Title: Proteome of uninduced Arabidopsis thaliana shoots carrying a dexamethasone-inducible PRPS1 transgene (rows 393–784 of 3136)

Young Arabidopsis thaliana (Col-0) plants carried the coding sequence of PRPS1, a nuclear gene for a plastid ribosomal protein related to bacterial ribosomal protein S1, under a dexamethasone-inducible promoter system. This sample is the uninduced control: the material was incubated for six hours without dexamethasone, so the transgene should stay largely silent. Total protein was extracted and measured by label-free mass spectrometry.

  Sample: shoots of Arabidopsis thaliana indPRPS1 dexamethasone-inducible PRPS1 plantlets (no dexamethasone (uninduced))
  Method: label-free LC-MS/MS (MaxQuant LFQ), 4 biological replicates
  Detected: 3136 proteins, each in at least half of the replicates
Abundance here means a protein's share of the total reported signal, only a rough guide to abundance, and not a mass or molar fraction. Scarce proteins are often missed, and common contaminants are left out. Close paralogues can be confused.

symbol	protein	share (%)	detected_in
CHLM	Magnesium protoporphyrin IX methyltransferase, chloroplastic	0.043	4/4
ABCG36	ABC transporter G family member 36	0.043	4/4
At4g02530	Thylakoid lumenal 16.5 kDa protein, chloroplastic	0.043	4/4
DHAR3	Glutathione S-transferase DHAR3, chloroplastic	0.043	4/4
AT5G19780.1	tubulin alpha-5	0.043	4/4
RPS15AA	Small ribosomal subunit protein uS8z/uS8w	0.042	4/4
OOP	Organellar oligopeptidase A, chloroplastic/mitochondrial	0.042	4/4
HTR4/At1g75600	Histone H3.3	0.042	4/4
At1g54780	UPF0603 protein At1g54780, chloroplastic	0.042	4/4
ASP1	Aspartate aminotransferase, mitochondrial	0.042	4/4
TSN1	Ribonuclease TUDOR 1	0.042	4/4
RGGC	RGG repeats nuclear RNA binding protein C	0.042	4/4
PGDH1	D-3-phosphoglycerate dehydrogenase 1, chloroplastic	0.042	4/4
LPD2	Dihydrolipoyl dehydrogenase 2, chloroplastic	0.041	4/4
rpl16	Large ribosomal subunit protein uL16c	0.041	4/4
RPL30C/RPL30A	Large ribosomal subunit protein eL30x	0.041	4/4
At4g34450	Coatomer subunit gamma	0.041	4/4
CYP38	Peptidyl-prolyl cis-trans isomerase CYP38, chloroplastic	0.041	4/4
At4g18440	L-Aspartase-like family protein	0.041	4/4
At1g03680	Thioredoxin M1, chloroplastic	0.041	4/4
AKR2A	Ankyrin repeat domain-containing protein 2A	0.041	4/4
FFC	Signal recognition particle subunit SRP54, chloroplastic	0.041	4/4
TOC159	Translocase of chloroplast 159, chloroplastic	0.041	4/4
COR47	Dehydrin COR47	0.041	4/4
RPS17	Small ribosomal subunit protein uS17c	0.041	4/4
At1g09310	Protein of unknown function, DUF538	0.041	4/4
FLA2	Fasciclin-like arabinogalactan protein 2	0.041	4/4
GLYR1	Glyoxylate/succinic semialdehyde reductase 1	0.04	4/4
RPS12C	Small ribosomal subunit protein eS12y	0.04	4/4
GDI2	Guanosine nucleotide diphosphate dissociation inhibitor 2	0.04	4/4
RPL18	Large ribosomal subunit protein uL18c	0.04	4/4
THI1	Thiamine thiazole synthase, chloroplastic	0.04	4/4
TOC75-3	Protein TOC75-3, chloroplastic	0.04	4/4
rps8	Small ribosomal subunit protein uS8c	0.04	4/4
TPP2	Tripeptidyl-peptidase 2	0.039	4/4
RPL19A	Large ribosomal subunit protein eL19x	0.039	4/4
NADP-ME2	NADP-dependent malic enzyme 2	0.039	4/4
MPPalpha1	Probable mitochondrial-processing peptidase subunit alpha-1, mitochondrial	0.039	4/4
RPL26A	Large ribosomal subunit protein uL24z	0.039	4/4
SAHH2	Adenosylhomocysteinase 2	0.039	4/4
ACR11	ACT domain-containing protein ACR11	0.039	4/4
REC1	Protein REDUCED CHLOROPLAST COVERAGE 1	0.038	4/4
At5g07030	Eukaryotic aspartyl protease family protein	0.038	4/4
TIF3E1	Eukaryotic translation initiation factor 3 subunit E	0.038	4/4
FAB2	Stearoyl-[acyl-carrier-protein] 9-desaturase 7, chloroplastic	0.038	4/4
CYFBP	Fructose-1,6-bisphosphatase, cytosolic	0.038	4/4
At3g15360	Thioredoxin M4, chloroplastic	0.038	4/4
At4g31490	Coatomer subunit beta-2	0.037	4/4
At5g02240	Uncharacterized protein At5g02240	0.037	4/4
RPL4D	Large ribosomal subunit protein uL4y	0.037	4/4
GLX1	Lactoylglutathione lyase GLX1	0.037	4/4
DXR	1-deoxy-D-xylulose 5-phosphate reductoisomerase, chloroplastic	0.037	4/4
CYSC1	Bifunctional L-3-cyanoalanine synthase/cysteine synthase C1, mitochondrial	0.037	4/4
ESM1	GDSL esterase/lipase ESM1	0.037	4/4
At1g78830	EP1-like glycoprotein 2	0.037	4/4
TIF3A1	Eukaryotic translation initiation factor 3 subunit A	0.037	4/4
SAR1B	Small COPII coat GTPase SAR1B	0.037	4/4
RPS7C	Small ribosomal subunit protein eS7x	0.037	4/4
PSB27-1	Photosystem II repair protein PSB27-H1, chloroplastic	0.037	4/4
AXS1	UDP-D-apiose/UDP-D-xylose synthase 1	0.036	4/4
RPS20	Small ribosomal subunit protein bS20c	0.036	4/4
At4g22670	FAM10 family protein At4g22670	0.036	4/4
UBA1	Ubiquitin-activating enzyme E1 1	0.036	4/4
PER12	Peroxidase 12	0.036	4/4
GRF9	14-3-3-like protein GF14 mu	0.036	4/4
CHLD	Magnesium-chelatase subunit ChlD, chloroplastic	0.036	4/4
PDH-E1 ALPHA	Pyruvate dehydrogenase E1 component subunit alpha-3, chloroplastic	0.035	4/4
At1g29670	GDSL esterase/lipase At1g29670	0.035	4/4
RPL6A	Large ribosomal subunit protein eL6z	0.035	4/4
RPL18AB	Large ribosomal subunit protein eL20y	0.035	4/4
RPL27	Large ribosomal subunit protein bL27c	0.035	4/4
GLL23	Inactive GDSL esterase/lipase-like protein 23	0.035	4/4
RABD2B	Ras-related protein RABD2b	0.035	4/4
APXT	L-ascorbate peroxidase T, chloroplastic	0.035	4/4
HSP70-9	Heat shock 70 kDa protein 9, mitochondrial	0.035	4/4
At3g26450	Polyketide cyclase/dehydrase and lipid transport superfamily protein	0.034	4/4
SKU5	Monocopper oxidase-like protein SKU5	0.034	4/4
PED1	3-ketoacyl-CoA thiolase 2, peroxisomal	0.034	4/4
EMB2360	Glutathione reductase, chloroplastic	0.034	4/4
VHA-H	V-type proton ATPase subunit H	0.034	4/4
TRXM2	Thioredoxin M2, chloroplastic	0.034	4/4
NDPK3/NDK4	Nucleoside diphosphate kinase III, chloroplastic/mitochondrial	0.034	4/4
THFS	Formate--tetrahydrofolate ligase	0.034	4/4
AT5G11200	DEAD/DEAH box RNA helicase family protein	0.034	4/4
PDIL2-1	Protein disulfide-isomerase like 2-1	0.034	4/4
TS1	Threonine synthase 1, chloroplastic	0.034	4/4
At3g62120	Proline--tRNA ligase, cytoplasmic	0.034	4/4
AT5G17170.1	rubredoxin family protein	0.034	4/4
CCT8	T-complex protein 1 subunit theta	0.034	4/4
RPL7C	Large ribosomal subunit protein uL30x	0.033	4/4
At3g55410	2-oxoglutarate dehydrogenase, E1 component	0.033	4/4
RPS10B	Small ribosomal subunit protein eS10y	0.033	4/4
RIDA	Reactive Intermediate Deaminase A, chloroplastic	0.033	4/4
STR9	Rhodanese-like domain-containing protein 9, chloroplastic	0.033	4/4
RPL34A	Large ribosomal subunit protein eL34z	0.033	4/4
AT5G38660	acclimation of photosynthesis to environment	0.033	4/4
PKP2	Plastidial pyruvate kinase 2	0.033	4/4
RPN1A	26S proteasome non-ATPase regulatory subunit 2 homolog A	0.033	4/4
At1g14810	semialdehyde dehydrogenase family protein	0.033	4/4
RPS9	Small ribosomal subunit protein uS9c	0.032	4/4
UGD2	UDP-glucose 6-dehydrogenase 2	0.032	4/4
APX3	L-ascorbate peroxidase 3	0.032	4/4
NMT2	Phosphoethanolamine N-methyltransferase 2	0.032	4/4
ATJ3	Chaperone protein dnaJ 3	0.032	4/4
RHM1	Trifunctional UDP-glucose 4,6-dehydratase/UDP-4-keto-6-deoxy-D-glucose 3,5-epimerase/UDP-4-keto-L-rhamnose-reductase RHM1	0.032	4/4
RD21A	Cysteine proteinase RD21A	0.032	4/4
ACO3	Aconitate hydratase 3, mitochondrial	0.032	4/4
TUBB7	Tubulin beta-7 chain	0.032	4/4
CSD2	Superoxide dismutase [Cu-Zn] 2, chloroplastic	0.032	4/4
RPL21	Large ribosomal subunit protein bL21c	0.032	4/4
XYL1	Alpha-xylosidase 1	0.032	4/4
PPL1	PsbP-like protein 1, chloroplastic	0.032	4/4
CYP18-3	Peptidyl-prolyl cis-trans isomerase CYP18-3	0.032	4/4
RPL24	Large ribosomal subunit protein uL24c	0.031	4/4
At5g27470	Serine--tRNA ligase, cytoplasmic	0.031	4/4
MLP423	MLP-like protein 423	0.031	4/4
AT3G52990	Pyruvate kinase family protein	0.031	4/4
At5g40450	unknown protein	0.031	4/4
DPE2	4-alpha-glucanotransferase DPE2	0.031	4/4
TIF3I1	Eukaryotic translation initiation factor 3 subunit I	0.031	4/4
PPC1	Phosphoenolpyruvate carboxylase 1	0.031	4/4
At1g52740/H2AV/At2g38810/…	Probable histone H2A variant 3	0.031	4/4
petD	Cytochrome b6-f complex subunit 4	0.031	4/4
SVR3	Putative elongation factor TypA-like SVR3, chloroplastic	0.031	4/4
At5g47190	Large ribosomal subunit protein bL19cy	0.031	4/4
At3g61260	Uncharacterized protein At3g61260	0.031	4/4
CCT3	T-complex protein 1 subunit gamma	0.031	4/4
At3g13930	Dihydrolipoyllysine-residue acetyltransferase component 2 of pyruvate dehydrogenase complex, mitochondrial	0.031	4/4
MSD1	Superoxide dismutase [Mn] 1, mitochondrial	0.031	4/4
At3g08740	elongation factor P (EF-P) family protein	0.031	4/4
FDH1	Formate dehydrogenase, chloroplastic/mitochondrial	0.031	4/4
DHAD	Dihydroxy-acid dehydratase, chloroplastic	0.031	4/4
TUBB6	Tubulin beta-6 chain	0.031	4/4
GLN1-3	Glutamine synthetase cytosolic isozyme 1-3	0.031	4/4
IMDH1	3-isopropylmalate dehydrogenase 1, chloroplastic	0.031	4/4
P23-1	Co-chaperone protein p23-1	0.03	4/4
PAP8	Probable plastid-lipid-associated protein 8, chloroplastic	0.03	4/4
AT5G19820.1	ARM repeat superfamily protein	0.03	4/4
MTHFR2	Methylenetetrahydrofolate reductase (NADH) 2	0.03	4/4
APM1	Aminopeptidase M1	0.03	4/4
RPL31	Large ribosomal subunit protein bL31c	0.03	4/4
AT1G78915	Tetratricopeptide repeat (TPR)-like superfamily protein	0.03	3/4
rpl22	Large ribosomal subunit protein uL22c	0.029	4/4
At2g32240	FUNCTIONS IN: molecular_function unknown	0.029	4/4
RPN2	Dolichyl-diphosphooligosaccharide--protein glycosyltransferase subunit 2	0.029	4/4
PGD1	6-phosphogluconate dehydrogenase, decarboxylating 1, chloroplastic	0.029	4/4
RPL36C	Large ribosomal subunit protein eL36x	0.029	4/4
DIT1	Dicarboxylate transporter 1, chloroplastic	0.029	4/4
VDAC2	Mitochondrial outer membrane protein porin 2	0.029	4/4
PKP1	Plastidial pyruvate kinase 1, chloroplastic	0.029	4/4
RPL29	Large ribosomal subunit protein uL29c	0.029	4/4
FBA3	Fructose-bisphosphate aldolase 3, chloroplastic	0.029	4/4
PIP2-7	Aquaporin PIP2-7	0.029	4/4
rps15	Small ribosomal subunit protein uS15c	0.029	4/4
PAE7	Pectin acetylesterase 7	0.029	4/4
RABB1C	Ras-related protein RABB1c	0.029	4/4
RRF	Ribosome-recycling factor, chloroplastic	0.029	4/4
PFP-ALPHA1	Pyrophosphate--fructose 6-phosphate 1-phosphotransferase subunit alpha 1	0.029	4/4
RACK1C	Small ribosomal subunit protein RACK1x	0.028	4/4
DHS2	Phospho-2-dehydro-3-deoxyheptonate aldolase 2, chloroplastic	0.028	4/4
PATL4	Patellin-4	0.028	4/4
TUBB4	Tubulin beta-4 chain	0.028	4/4
GWD1	Alpha-glucan water dikinase 1, chloroplastic	0.028	4/4
AHA11	ATPase 11, plasma membrane-type	0.028	4/4
CCT7	T-complex protein 1 subunit eta	0.028	4/4
RPS7A	Small ribosomal subunit protein eS7z	0.028	4/4
VHA-a3	V-type proton ATPase subunit a3	0.028	4/4
RPT5A	26S proteasome regulatory subunit 6A homolog A	0.028	4/4
PIP1-5	Probable aquaporin PIP1-5	0.028	4/4
SPDSYN1	Spermidine synthase 1	0.028	4/4
PHB3	Prohibitin-3, mitochondrial	0.028	4/4
CCT6A	T-complex protein 1 subunit zeta 1	0.028	4/4
AT5G11720.1	Glycosyl hydrolases family 31 protein	0.028	4/4
PAP13	Probable plastid-lipid-associated protein 13, chloroplastic	0.028	4/4
AAE3	Oxalate--CoA ligase	0.027	4/4
GLT1	Glutamate synthase 1 [NADH], chloroplastic	0.027	4/4
GPX1	Phospholipid hydroperoxide glutathione peroxidase 1, chloroplastic	0.027	4/4
GRF8	14-3-3-like protein G-BOX factor 14 kappa	0.027	4/4
GDPDL1	Glycerophosphodiester phosphodiesterase GDPDL1	0.027	4/4
PAB8	Polyadenylate-binding protein 8	0.027	4/4
CCT4	T-complex protein 1 subunit delta	0.027	4/4
PGRL1A	PGR5-like protein 1A, chloroplastic	0.027	4/4
RPS19A	Small ribosomal subunit protein eS19z	0.027	4/4
ENODL2	Early nodulin-like protein 2	0.027	4/4
PAF1	Proteasome subunit alpha type-1-A	0.027	4/4
WIN1	Acetylornithine aminotransferase, chloroplastic/mitochondrial	0.027	4/4
At3g62530	ARM repeat superfamily protein	0.027	4/4
CDSP32	Thioredoxin-like protein CDSP32, chloroplastic	0.027	4/4
At3g52300	ATP synthase subunit d, mitochondrial	0.027	4/4
ASN2	Asparagine synthetase [glutamine-hydrolyzing] 2	0.027	4/4
At3g11710	Lysine--tRNA ligase, cytoplasmic	0.027	4/4
ALDH2B4	Aldehyde dehydrogenase family 2 member B4, mitochondrial	0.027	4/4
At1g67280	Probable lactoylglutathione lyase, chloroplastic	0.027	4/4
PGI1	Glucose-6-phosphate isomerase 1, chloroplastic	0.027	4/4
THIC	Phosphomethylpyrimidine synthase, chloroplastic	0.026	4/4
ATPC	ATP synthase subunit gamma, mitochondrial	0.026	4/4
RPL10	Large ribosomal subunit protein uL10c	0.026	4/4
CCT2	T-complex protein 1 subunit beta	0.026	4/4
AT3G53750.1	actin 3	0.026	4/4
FLA13	Fasciclin-like arabinogalactan protein 13	0.026	4/4
OEP161	Outer envelope pore protein 16-1, chloroplastic	0.026	4/4
JAL35	Jacalin-related lectin 35	0.026	4/4
RPS16-1	Small ribosomal subunit protein bS16cy	0.026	4/4
RPL38A	Large ribosomal subunit protein eL38z/eL38y	0.026	4/4
RPS27A/RPS27B	Small ribosomal subunit protein eS27z	0.026	4/4
DRP1A	Phragmoplastin DRP1A	0.026	4/4
IPMS1	2-isopropylmalate synthase 1, chloroplastic	0.026	4/4
PYRE-F	Uridine 5'-monophosphate synthase	0.026	4/4
PAB2	Polyadenylate-binding protein 2	0.026	4/4
VIPP1	Membrane-associated protein VIPP1, chloroplastic	0.026	4/4
FUM1	Fumarate hydratase 1, mitochondrial	0.026	4/4
CP33	RNA-binding protein CP33, chloroplastic	0.026	4/4
ACP4	Acyl carrier protein 4, chloroplastic	0.026	4/4
PAP3	Probable plastid-lipid-associated protein 3, chloroplastic	0.026	4/4
ALDH10A8	Aminoaldehyde dehydrogenase ALDH10A8, chloroplastic	0.026	4/4
YCF54	Protein YCF54, chloroplastic	0.026	4/4
RPT1A	26S proteasome regulatory subunit 7 homolog A	0.026	4/4
TUBB5	Tubulin beta-5 chain	0.026	4/4
PSBR	Photosystem II 10 kDa polypeptide, chloroplastic	0.025	4/4
At1g74260	Probable phosphoribosylformylglycinamidine synthase, chloroplastic/mitochondrial	0.025	4/4
At3g20820	Leucine-rich repeat (LRR) family protein	0.025	4/4
clpP1	Chloroplastic ATP-dependent Clp protease proteolytic subunit 1	0.025	4/4
LYSA2	Diaminopimelate decarboxylase 2, chloroplastic	0.025	4/4
AMY3	Alpha-amylase 3, chloroplastic	0.025	4/4
THRRS	Threonine--tRNA ligase, mitochondrial 1	0.025	4/4
GRF4	14-3-3-like protein GF14 phi	0.025	4/4
EMB3003	Dihydrolipoyllysine-residue acetyltransferase component 5 of pyruvate dehydrogenase complex, chloroplastic	0.025	4/4
GSTF6	Glutathione S-transferase F6	0.025	4/4
CPSF160	Cleavage and polyadenylation specificity factor subunit 1	0.025	4/4
ISPH	4-hydroxy-3-methylbut-2-enyl diphosphate reductase, chloroplastic	0.024	4/4
AHA2	ATPase 2, plasma membrane-type	0.024	4/4
At1g52360	Coatomer subunit beta'-2	0.024	4/4
FER4	Ferritin-4, chloroplastic	0.024	4/4
BTF3	Basic transcription factor 3	0.024	4/4
At5g13450	ATP synthase subunit O, mitochondrial	0.024	4/4
CPN60B2	Chaperonin 60 subunit beta 2, chloroplastic	0.024	4/4
SEC31B	Protein transport protein SEC31 homolog B	0.024	4/4
HEME1	Uroporphyrinogen decarboxylase 1, chloroplastic	0.024	4/4
CSY4	Citrate synthase 4, mitochondrial	0.024	4/4
TIC55	Protein TIC 55, chloroplastic	0.024	4/4
FBA6	Fructose-bisphosphate aldolase 6, cytosolic	0.024	4/4
ADF3	Actin-depolymerizing factor 3	0.024	4/4
FQR1	NAD(P)H dehydrogenase (quinone) FQR1	0.024	4/4
At1g23190	Probable phosphoglucomutase, cytoplasmic 1	0.024	4/4
At3g58140	Phenylalanine--tRNA ligase, chloroplastic/mitochondrial	0.024	4/4
VHA-G1	V-type proton ATPase subunit G1	0.024	4/4
SBP1	Selenium-binding protein 1	0.024	4/4
PAE1	Proteasome subunit alpha type-5-A	0.024	4/4
AT3G02200	Proteasome component (PCI) domain protein	0.024	4/4
RPL24B	Large ribosomal subunit protein eL24y	0.024	4/4
accD	Acetyl-coenzyme A carboxylase carboxyl transferase subunit beta, chloroplastic	0.023	4/4
BTR1	Protein BTR1	0.023	4/4
NDPK2	Nucleoside diphosphate kinase II, chloroplastic	0.023	4/4
ASP2	Aspartate aminotransferase, cytoplasmic isozyme 1	0.023	4/4
CYTB5-E	Cytochrome b5 isoform E	0.023	4/4
PAA1	Proteasome subunit alpha type-6-A	0.023	4/4
RPS12A	Small ribosomal subunit protein eS12z	0.023	4/4
RABH1B	Ras-related protein RABH1b	0.023	4/4
CAD4	Cinnamyl alcohol dehydrogenase 4	0.023	4/4
RPL31C/RPL31B/RPL31A	Large ribosomal subunit protein eL31x	0.023	4/4
PDIL1-2	Protein disulfide isomerase-like 1-2	0.023	4/4
RANBP1A	Ran-binding protein 1 homolog a	0.023	4/4
At1g33590	Leucine-rich repeat (LRR) family protein	0.023	4/4
CP29A	29 kDa ribonucleoprotein, chloroplastic	0.023	4/4
At1g04170	eukaryotic translation initiation factor 2 gamma subunit	0.023	4/4
At4g13780	Methionine--tRNA ligase, cytoplasmic	0.023	4/4
PNSB1	Photosynthetic NDH subunit of subcomplex B 1, chloroplastic	0.023	4/4
CPN10	10 kDa chaperonin, mitochondrial	0.023	4/4
SDH	Sorbitol dehydrogenase	0.022	4/4
SYT1	Synaptotagmin-1	0.022	4/4
PGD2	6-phosphogluconate dehydrogenase, decarboxylating 2	0.022	4/4
BCAT3	Branched-chain-amino-acid aminotransferase 3, chloroplastic	0.022	4/4
At1g24360	3-oxoacyl-[acyl-carrier-protein] reductase, chloroplastic	0.022	4/4
AT4G18810	NAD(P)-binding Rossmann-fold superfamily protein	0.022	4/4
AT4G38220	Peptidase M20/M25/M40 family protein	0.022	4/4
TIF3B1	Eukaryotic translation initiation factor 3 subunit B	0.022	4/4
CCT1	T-complex protein 1 subunit alpha	0.022	4/4
DBP	Remorin	0.022	4/4
TSN2	Ribonuclease TUDOR 2	0.022	4/4
RAF1.1	Rubisco accumulation factor 1.1, chloroplastic	0.022	4/4
At5g14910	Heavy metal transport/detoxification superfamily protein	0.022	4/4
CCT5	T-complex protein 1 subunit epsilon	0.022	4/4
VHA-d2	V-type proton ATPase subunit d2	0.022	4/4
RPS7B	Small ribosomal subunit protein eS7y	0.022	4/4
ATS1	Glycerol-3-phosphate acyltransferase, chloroplastic	0.022	4/4
RPS23B/RPS23A	Small ribosomal subunit protein uS12y	0.022	4/4
RPS3A	Small ribosomal subunit protein uS3z	0.022	4/4
RACK1B	Small ribosomal subunit protein RACK1y	0.022	4/4
At1g04420	NAD(P)-linked oxidoreductase superfamily protein	0.022	4/4
SOQ1	Protein SUPPRESSOR OF QUENCHING 1, chloroplastic	0.022	4/4
MFP1	MAR-binding filament-like protein 1	0.022	4/4
RPT3	26S proteasome regulatory subunit 6B homolog	0.021	4/4
EMB1467	NADH dehydrogenase [ubiquinone] iron-sulfur protein 1, mitochondrial	0.021	4/4
ALDH2C4	Aldehyde dehydrogenase family 2 member C4	0.021	4/4
GSL-OH	Probable 2-oxoacid dependent dioxygenase	0.021	4/4
NCL	Sodium/calcium exchanger NCL	0.021	4/4
TIF3F1	Eukaryotic translation initiation factor 3 subunit F	0.021	4/4
At4g24830	Argininosuccinate synthase, chloroplastic	0.021	4/4
REC2	Protein REDUCED CHLOROPLAST COVERAGE 2	0.021	4/4
CSD1	Superoxide dismutase [Cu-Zn] 1	0.021	4/4
At2g21870	Probable ATP synthase 24 kDa subunit, mitochondrial	0.021	4/4
RPP1A	Large ribosomal subunit protein P1w	0.021	4/4
CRT2	Calreticulin-2	0.021	4/4
At5g05010	Coatomer subunit delta	0.021	4/4
PAD1	Proteasome subunit alpha type-7-A	0.021	4/4
PP2AA1	Serine/threonine-protein phosphatase 2A 65 kDa regulatory subunit A alpha isoform	0.021	4/4
SFGH	S-formylglutathione hydrolase	0.021	4/4
SBT1.4	Subtilisin-like protease SBT1.4	0.021	4/4
RPL27C	Large ribosomal subunit protein eL27x	0.021	4/4
EIF(ISO)4G1	Eukaryotic translation initiation factor isoform 4G-1	0.021	4/4
CLPP5	ATP-dependent Clp protease proteolytic subunit 5, chloroplastic	0.02	4/4
GAMMACA2	Gamma carbonic anhydrase 2, mitochondrial	0.02	4/4
TIF3C1	Eukaryotic translation initiation factor 3 subunit C	0.02	4/4
At1g30630	Coatomer subunit epsilon-1	0.02	4/4
PSAE2	Photosystem I reaction center subunit IV B, chloroplastic	0.02	4/4
SECA1	Protein translocase subunit SECA1, chloroplastic	0.02	4/4
RPT6A/RPT6B	26S proteasome regulatory subunit 8 homolog A	0.02	4/4
PDH2	Pyruvate dehydrogenase E1 component subunit beta-1, mitochondrial	0.02	4/4
BAM3	Beta-amylase 3, chloroplastic	0.02	4/4
LIL3.2	Light-harvesting complex-like protein 3 isotype 2, chloroplastic	0.02	4/4
GSTU5	Glutathione S-transferase U5	0.02	4/4
At3g24170	Glutathione reductase, cytosolic	0.02	4/4
RPS5B	Small ribosomal subunit protein uS7y	0.02	4/4
SS1	Starch synthase 1, chloroplastic/amyloplastic	0.02	4/4
ACBP6	Acyl-CoA-binding domain-containing protein 6	0.02	4/4
GASA1	Gibberellin-regulated protein 1	0.02	4/4
AT1G15140.1	FAD/NAD(P)-binding oxidoreductase	0.02	4/4
RGP1	UDP-arabinopyranose mutase 1	0.02	4/4
RPN6	26S proteasome non-ATPase regulatory subunit 11 homolog	0.02	4/4
VLN2	Villin-2	0.02	4/4
AT2G30200.1	catalytics	0.02	4/4
At1g29660	GDSL esterase/lipase At1g29660	0.02	4/4
RPL17	Large ribosomal subunit protein bL17c	0.02	4/4
At4g27700	Rhodanese-like domain-containing protein 14, chloroplastic	0.02	4/4
CCOAOMT1	Caffeoyl-CoA O-methyltransferase 1	0.02	4/4
MLP43	MLP-like protein 43	0.02	4/4
FIB1/FIB2	rRNA 2'-O-methyltransferase fibrillarin 1	0.02	4/4
ALS	Acetolactate synthase, chloroplastic	0.019	4/4
NAA15	N-terminal acetyltransferase A complex auxiliary subunit NAA15	0.019	4/4
At1g78850/At1g78860	EP1-like glycoprotein 3	0.019	4/4
SSU1	3-isopropylmalate dehydratase small subunit 1	0.019	4/4
RPN2A	26S proteasome non-ATPase regulatory subunit 1 homolog A	0.019	4/4
At3g02730	Thioredoxin F1, chloroplastic	0.019	4/4
GSA1	Glutamate-1-semialdehyde 2,1-aminomutase 1, chloroplastic	0.019	4/4
PNP1	Polyribonucleotide nucleotidyltransferase 1, chloroplastic	0.019	4/4
RPT2A/RPT2B	26S proteasome regulatory subunit 4 homolog A	0.019	4/4
AT5G17710.1	Co-chaperone GrpE family protein	0.019	4/4
SCPL35	Serine carboxypeptidase-like 35	0.019	4/4
BOU	Mitochondrial carnitine/acylcarnitine carrier-like protein	0.019	4/4
RPN5A	26S proteasome non-ATPase regulatory subunit 12 homolog A	0.019	4/4
CYP73A5	Trans-cinnamate 4-monooxygenase	0.019	4/4
ABCE2	ABC transporter E family member 2	0.019	4/4
CYP19-1	Peptidyl-prolyl cis-trans isomerase CYP19-1	0.019	4/4
PHOT1	Phototropin-1	0.019	4/4
BFRUCT4	Acid beta-fructofuranosidase 4, vacuolar	0.019	4/4
PAC1	Proteasome subunit alpha type-4-A	0.019	4/4
ACLA-3	ATP-citrate synthase alpha chain protein 3	0.019	4/4
PCMP-E38	Pentatricopeptide repeat-containing protein At5g66500, mitochondrial	0.019	4/4
GBSS1	Granule-bound starch synthase 1, chloroplastic/amyloplastic	0.019	4/4
RBG8	Glycine-rich RNA-binding protein 8	0.019	4/4
POP2	Gamma-aminobutyrate transaminase POP2, mitochondrial	0.019	4/4
RPL10AA	Large ribosomal subunit protein uL1z	0.019	4/4
OHP2	Light-harvesting complex-like protein OHP2, chloroplastic	0.019	4/4
JAL34	Jacalin-related lectin 34	0.019	4/4
E1 ALPHA	Pyruvate dehydrogenase E1 component subunit alpha-1, mitochondrial	0.018	4/4
XTH7	Probable xyloglucan endotransglucosylase/hydrolase protein 7	0.018	4/4
CCaP1	Cytosolic calcium-binding protein 1	0.018	4/4
CLPT1	ATP-dependent Clp protease ATP-binding subunit CLPT1, chloroplastic	0.018	4/4
MSR4	Peptide methionine sulfoxide reductase A4, chloroplastic	0.018	4/4
ndhH	NAD(P)H-quinone oxidoreductase subunit H, chloroplastic	0.018	4/4
NTRC	NADPH-dependent thioredoxin reductase 3	0.018	4/4
PAB4	Polyadenylate-binding protein 4	0.018	4/4
MBD10	Methyl-CpG-binding domain-containing protein 10	0.018	4/4
VHA-D	V-type proton ATPase subunit D	0.018	4/4
TIC40	Protein TIC 40, chloroplastic	0.018	4/4
TWN2	Valine--tRNA ligase, mitochondrial 1	0.018	4/4
PRF2	Profilin-2	0.018	4/4
RPL37AC/RPL37AB	Large ribosomal subunit protein eL43y	0.018	4/4
At2g27680	NAD(P)-linked oxidoreductase superfamily protein	0.018	4/4
RPL13AA	Large ribosomal subunit protein uL13z	0.018	4/4
CP12-1	Calvin cycle protein CP12-1, chloroplastic	0.018	4/4
PGM2	Probable 2,3-bisphosphoglycerate-independent phosphoglycerate mutase 2	0.018	4/4
CLPP3	ATP-dependent Clp protease proteolytic subunit 3, chloroplastic	0.018	4/4
ACO2	Aconitate hydratase 2, mitochondrial	0.018	4/4
PDIL1-4	Protein disulfide isomerase-like 1-4	0.018	4/4
At2g42690	Phospholipase A1-IIdelta	0.018	4/4
AT5G66530	Galactose mutarotase-like superfamily protein	0.018	4/4
ERD14	Dehydrin ERD14	0.018	4/4
CML13	Probable calcium-binding protein CML13	0.018	4/4
KPNB1	Importin subunit beta-1	0.018	4/4
RPL28C	Large ribosomal subunit protein eL28y	0.018	4/4
At5g08530	NADH dehydrogenase [ubiquinone] flavoprotein 1, mitochondrial	0.018	4/4